**Yersinia pestis ΔhdfR versus wild type grown at 21 °C: soluble proteome (rows 1–152 of 305)**

HdfR is a LysR-type transcriptional regulator of Yersinia pestis whose gene is induced in the flea. It acts mainly by switching on maoP, which encodes a small nucleoid-associated DNA-binding protein. A pCD1-cured Y. pestis strain and its hdfR deletion mutant, in which hdfR was replaced by an antibiotic resistance cassette, were grown without shaking in LB at 21 °C, a flea-like temperature, to mid-exponential phase. Soluble proteins were recovered by sonication and ultracentrifugation and compared by label-free LC-MS/MS.

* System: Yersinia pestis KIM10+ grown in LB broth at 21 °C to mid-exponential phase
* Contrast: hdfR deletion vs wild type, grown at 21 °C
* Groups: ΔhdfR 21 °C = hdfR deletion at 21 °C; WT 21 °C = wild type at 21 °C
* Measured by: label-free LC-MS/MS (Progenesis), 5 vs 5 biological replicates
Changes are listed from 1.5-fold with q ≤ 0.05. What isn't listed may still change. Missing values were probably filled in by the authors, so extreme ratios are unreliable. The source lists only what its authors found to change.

Of 625 proteins tested, 22 were higher and 283 lower in “ΔhdfR 21 °C” than in “WT 21 °C”.

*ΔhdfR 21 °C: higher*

| gene | description | factor | replicates agreeing |
| --- | --- | --- | --- |
| rdgC | Recombination-associated protein RdgC | 5.6× | 5/5 |
| zapB | Cell division protein ZapB | 3.7× | 5/5 |
| bglA | 6-phospho-beta-glucosidase A | 3.5× | 5/5 |
| bolA2 | BolA-like protein | 3.2× | 5/5 |
| fadA | 3-ketoacyl-CoA thiolase | 2.9× | 5/5 |
| y2752 | MOSC domain-containing protein | 2.2× | 5/5 |
| rplL | Large ribosomal subunit protein bL12 | 1.9× | 5/5 |
| Y1074 | Type II toxin-antitoxin system RelE/ParE family toxin | 1.9× | 5/5 |
| ompA | Outer membrane protein A | 1.8× | 5/5 |
| carA | Carbamoyl phosphate synthase small chain | 1.8× | 5/5 |
| ompX | Outer membrane protein X | 1.7× | 5/5 |
| pal | Peptidoglycan-associated lipoprotein | 1.7× | 5/5 |
| purR | HTH-type transcriptional repressor PurR | 1.7× | 5/5 |
| arcB | Aerobic respiration control sensor/response regulatory protein | 1.6× | 5/5 |
| proA | Gamma-glutamyl phosphate reductase | 1.6× | 5/5 |
| rpsH | Small ribosomal subunit protein uS8 | 1.6× | 5/5 |
| rnpA | Ribonuclease P protein component | 1.5× | 5/5 |
| rhlB | ATP-dependent RNA helicase RhlB | 1.5× | 5/5 |
| cysI | Sulfite reductase [NADPH] hemoprotein beta-component | 1.5× | 5/5 |
| secE | Protein translocase subunit SecE | 1.5× | 5/5 |
| nuoC | NADH-quinone oxidoreductase subunit C/D | 1.5× | 5/5 |
| yacG | DNA gyrase inhibitor YacG | 1.5× | 5/5 |

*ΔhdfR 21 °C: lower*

| gene name | protein | factor | replicates agreeing |
| --- | --- | --- | --- |
| glpA | Anaerobic glycerol-3-phosphate dehydrogenase subunit A | 3.6× | 5/5 |
| cmoB | tRNA U34 carboxymethyltransferase | 3.2× | 5/5 |
| hmsH | Putative outer membrane protein | 2.8× | 5/5 |
| sfcA2 | NADP-dependent oxaloacetate-decarboxylating malate dehydrogenase | 2.7× | 5/5 |
| manB1 | Phosphomannomutase | 2.7× | 5/5 |
| y1892 | Fructosamine kinase family protein | 2.6× | 5/5 |
| bfr | Bacterioferrin | 2.6× | 5/5 |
| hmsF | Hemin storage system, HmsF protein | 2.5× | 5/5 |
| pnp | Polyribonucleotide nucleotidyltransferase | 2.5× | 5/5 |
| galK | Galactokinase | 2.4× | 5/5 |
| pabC | 4-amino-4-deoxychorismate lyase | 2.4× | 5/5 |
| gsp | Glutathionylspermidine synthase | 2.2× | 5/5 |
| glgB | 1,4-alpha-glucan branching enzyme GlgB | 2.2× | 5/5 |
| mipB | Putative transaldolase | 2.2× | 5/5 |
| artI1 | ABC transporter substrate-binding protein | 2.2× | 5/5 |
| glgP | Alpha-1,4 glucan phosphorylase | 2.1× | 5/5 |
| y3476 | Putative exported protein | 2.1× | 5/5 |
| y1611 | Putative nucleoside-diphosphate sugar epimerases (SulA family) | 2.1× | 5/5 |
| aceA | Isocitrate lyase | 2.1× | 5/5 |
| y2104 | GTP-binding protein YdgA | 2.1× | 5/5 |
| hisJ | Histidine-binding periplasmic protein of high-affinity histidine transport system | 2.1× | 5/5 |
| ppc | Phosphoenolpyruvate carboxylase | 2.1× | 5/5 |
| treC | Alpha,alpha-phosphotrehalase | 2.1× | 5/5 |
| mtlA | PTS mannitol transporter subunit IICBA | 2× | 5/5 |
| menF | Isochorismate synthase MenF | 2× | 5/5 |
| tdh | L-threonine 3-dehydrogenase | 2× | 5/5 |
| hscB | Co-chaperone protein HscB | 2× | 5/5 |
| pflB | Formate C-acetyltransferase | 2× | 5/5 |
| thrA | Bifunctional aspartokinase/homoserine dehydrogenase | 2× | 5/5 |
| aceB | Malate synthase | 2× | 5/5 |
| osmY2 | Hyperosmotically inducible periplasmic protein | 2× | 5/5 |
| YPO3839 | UPF0261 protein YPO3839/y0391/YP_3209 | 2× | 5/5 |
| cpoB | Cell division protein CpoB | 2× | 5/5 |
| y1806 | Putative nucleoside-diphosphate-sugar epimerases | 2× | 5/5 |
| rluC | Ribosomal large subunit pseudouridine synthase C | 2× | 5/5 |
| gntV | Gluconokinase | 2× | 5/5 |
| fabF4 | 3-oxoacyl-[acyl-carrier-protein] synthase II | 2× | 5/5 |
| pstS | Periplasmic phosphate-binding protein | 2× | 5/5 |
| y1676 | Putative exported protein | 2× | 5/5 |
| bglB | Glycosyl hydrolase | 2× | 5/5 |
| hisC | Histidinol-phosphate aminotransferase | 2× | 5/5 |
| topA | DNA topoisomerase I | 1.9× | 5/5 |
| mutS | DNA mismatch repair protein MutS | 1.9× | 5/5 |
| ribD | Bifunctional diaminohydroxyphosphoribosylaminopyrimidine deaminase/5-amino-6-(5-phosphoribosylamino)uracil reductase | 1.9× | 5/5 |
| hscA | Chaperone protein HscA | 1.9× | 5/5 |
| oppA4 | ABC transporter substrate-binding protein | 1.9× | 5/5 |
| dppA | ABC transporter substrate-binding protein | 1.9× | 5/5 |
| rplK | Large ribosomal subunit protein uL11 | 1.9× | 5/5 |
| speF | Ornithine decarboxylase | 1.9× | 5/5 |
| hisD | Histidinol dehydrogenase | 1.9× | 5/5 |
| YPO1857 | NAD(P)H dehydrogenase (quinone) | 1.9× | 5/5 |
| bamC | Outer membrane protein assembly factor BamC | 1.9× | 5/5 |
| prc | Carboxy-terminal protease for penicillin-binding protein 3 | 1.9× | 5/5 |
| YPO3787 | Putative carboxymethylenebutenolidase | 1.9× | 5/5 |
| nadA | Quinolinate synthase | 1.9× | 5/5 |
| y0910 | Putative yhbH sigma 54 modulator | 1.9× | 5/5 |
| malK | Maltose/maltodextrin import ATP-binding protein MalK | 1.9× | 5/5 |
| dps | DNA protection during starvation protein | 1.9× | 5/5 |
| serA | 2-oxoglutarate reductase | 1.9× | 5/5 |
| lsrF | 3-hydroxy-5-phosphonooxypentane-2,4-dione thiolase | 1.9× | 5/5 |
| cpdB | 2',3'-cyclic-nucleotide 2'-phosphodiesterase | 1.9× | 5/5 |
| moeA | Molybdopterin biosynthesis protein | 1.8× | 5/5 |
| smpB | SsrA-binding protein | 1.8× | 5/5 |
| rseB | Regulates activity of sigma-E factor | 1.8× | 5/5 |
| nifS_2 | IscS subfamily cysteine desulfurase | 1.8× | 5/5 |
| cysM | Cysteine synthase B | 1.8× | 5/5 |
| crp | Cyclic AMP receptor protein | 1.8× | 5/5 |
| nudK | GDP-mannose pyrophosphatase | 1.8× | 5/5 |
| recG | ATP-dependent DNA helicase | 1.8× | 5/5 |
| y0779 | Carbonic anhydrase | 1.8× | 5/5 |
| rbsB11 | Putative periplasmic binding protein | 1.8× | 5/5 |
| fumA | Fumarase A | 1.8× | 5/5 |
| acs | Acetyl-coenzyme A synthetase | 1.8× | 5/5 |
| nagC1 | Fructokinase | 1.8× | 5/5 |
| terB | Putative tellurium resistance protein | 1.8× | 5/5 |
| y2763 | L,D-transpeptidase | 1.8× | 5/5 |
| ubiE | Ubiquinone/menaquinone biosynthesis C-methyltransferase UbiE | 1.8× | 5/5 |
| fur1 | Putative regulator | 1.8× | 5/5 |
| lsrB | Autoinducer 2-binding protein LsrB | 1.8× | 5/5 |
| cpxP | Periplasmic heavy metal sensor | 1.8× | 5/5 |
| gcvP | Glycine dehydrogenase (decarboxylating) | 1.8× | 5/5 |
| bioD2 | ATP-dependent dethiobiotin synthetase BioD 2 | 1.8× | 5/5 |
| queF | NADPH-dependent 7-cyano-7-deazaguanine reductase | 1.8× | 5/5 |
| ligA | DNA ligase | 1.8× | 5/5 |
| ribF | Bifunctional riboflavin kinase/FAD synthetase | 1.8× | 5/5 |
| y4106 | Ornithine cyclodeaminase family protein | 1.8× | 5/5 |
| malQ | 4-alpha-glucanotransferase | 1.8× | 5/5 |
| relA | (P)ppGpp synthetase I (GTP pyrophosphokinase) | 1.8× | 5/5 |
| thrB | Homoserine kinase | 1.8× | 5/5 |
| fusA | Elongation factor G | 1.8× | 5/5 |
| fur | Ferric uptake regulation protein | 1.8× | 5/5 |
| kdsB | 3-deoxy-manno-octulosonate cytidylyltransferase | 1.8× | 5/5 |
| prmB | Ribosomal protein uL3 glutamine methyltransferase | 1.7× | 5/5 |
| fruB | Fused PTS fructose transporter subunit IIA/HPr protein | 1.7× | 5/5 |
| fmt | Methionyl-tRNA formyltransferase | 1.7× | 5/5 |
| proX | Glycine betaine-binding periplasmic protein | 1.7× | 5/5 |
| parC | DNA topoisomerase IV subunit A | 1.7× | 5/5 |
| dusA | tRNA-dihydrouridine(20/20a) synthase | 1.7× | 5/5 |
| ppiD | Peptidyl-prolyl cis-trans isomerase D | 1.7× | 5/5 |
| acrR6 | Putative TetR-family regulatory protein | 1.7× | 5/5 |
| pepT | Peptidase T | 1.7× | 5/5 |
| nagB | Glucosamine-6-phosphate deaminase | 1.7× | 5/5 |
| y3242 | Putative transport ATP-binding protein | 1.7× | 5/5 |
| y2168 | PrkA family serine protein kinase | 1.7× | 5/5 |
| nqrA | Na(+)-translocating NADH-quinone reductase subunit A | 1.7× | 5/5 |
| clpB | Chaperone protein ClpB | 1.7× | 5/5 |
| ascD | CDP-6-deoxy-L-threo-D-glycero-4-hexulose-3-dehydrase reductase | 1.7× | 5/5 |
| sdhA | Succinate dehydrogenase flavoprotein subunit | 1.7× | 5/5 |
| livK | High-affinity leucine-specificleucine-specific-binding periplasmic protein of high-affinity branched-chain amino acid ABC transporter transport system | 1.7× | 5/5 |
| cysB | Cys regulon transcriptional activator | 1.7× | 5/5 |
| y1792 | JmjC domain-containing protein | 1.7× | 5/5 |
| malM | Maltose operon periplasmic protein | 1.7× | 5/5 |
| nrdA | Ribonucleoside diphosphate reductase 1, alpha subunit, B1 | 1.7× | 5/5 |
| trpB | Tryptophan synthase beta chain | 1.7× | 5/5 |
| cutC | PF03932 family protein CutC | 1.7× | 5/5 |
| speD | S-adenosylmethionine decarboxylase proenzyme | 1.7× | 5/5 |
| fabG2 | Putative dehydrogenase | 1.7× | 5/5 |
| argP | HTH-type transcriptional regulator ArgP | 1.7× | 5/5 |
| y0098 | Putative alpha helix protein | 1.7× | 5/5 |
| gltD | Glutamate synthase, small subunit | 1.7× | 5/5 |
| YPO1040 | UPF0325 protein YPO1040/y3141/YP_2811 | 1.7× | 5/5 |
| cmoA | Carboxy-S-adenosyl-L-methionine synthase | 1.7× | 5/5 |
| menB | 1,4-dihydroxy-2-naphthoyl-CoA synthase | 1.7× | 5/5 |
| uspE | Universal stress protein E | 1.7× | 5/5 |
| YPO0462 | UPF0246 protein YPO0462/y3714/YP_3720 | 1.7× | 5/5 |
| dapE | Succinyl-diaminopimelate desuccinylase | 1.7× | 5/5 |
| deoC2 | Deoxyribose-phosphate aldolase 2 | 1.7× | 5/5 |
| pqqL | Insulinase family protein | 1.7× | 5/5 |
| udp | Uridine phosphorylase | 1.7× | 5/5 |
| cafA | Cytoplasmic filament protein | 1.7× | 5/5 |

HmsH and HmsF are lower in the mutant, and both are encoded by the hmsHFRS operon that builds the biofilm needed to block the flea foregut. Glycogen enzymes (GlgB, GlgP), the iron-storage protein bacterioferritin and the iron regulator Fur also fall. The comparison uses a single deletion strain against its parent.